Tmtc4 – Protein O-mannosyl-transferase TMTC4 in Mus musculus

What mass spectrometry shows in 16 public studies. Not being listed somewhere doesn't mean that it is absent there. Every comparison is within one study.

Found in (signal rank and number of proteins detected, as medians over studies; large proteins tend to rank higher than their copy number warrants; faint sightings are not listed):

primary neurons | rank 3300 of 9200 (1 study)
MIN6 cells | rank 3400 of 8300 (1 study)
kidney tubules | rank 3000 of 6600 (1 study)
NSC-34 cells | rank 3400 of 6300 (1 study)
fibroblasts | rank 3900 of 7900 (1 study)
cortical astrocytes | rank 4000 of 6500 (1 study)
cortical neurons | rank 5000 of 8600 (1 study)
Neuro-2a cells | rank 4700 of 7200 (2 studies, 4100 to 5300)
liver | rank 6300 of 11000 (1 study)
hepatoma cells | rank 5900 of 8600 (1 study)
embryonic fibroblasts | rank 6000 of 9000 (1 study)
brain | rank 6400 of 9900 (1 study)

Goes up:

anti-IgM + IL-4 (40 h) vs naive — B cells purified from lymph nodes of adult C57BL/6 mice — quantified only in IgM + IL-4 (n=3)
Ctu1 knockout vs control, both with 50 nM rapamycin — mouse EPP2 pancreatic cancer cells with doxycycline-induced Cas9 — 1.9x (n=5)
50 nM rapamycin (40 h) vs DMSO in Ctu1 knockout cells — mouse EPP2 pancreatic cancer cells with doxycycline-induced Cas9 — 2.1x (n=5)
postnatal day 15 vs day 10 — oocytes isolated from mouse ovaries — 1.6x (n=6)

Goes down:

E17 vs E15.5 — polysome fraction from neocortex of CD-1 mice — 1.9x (n=3)
zygotene vs leptotene spermatocytes — sorted male germ cells from mouse testis — 2.6x (n=3)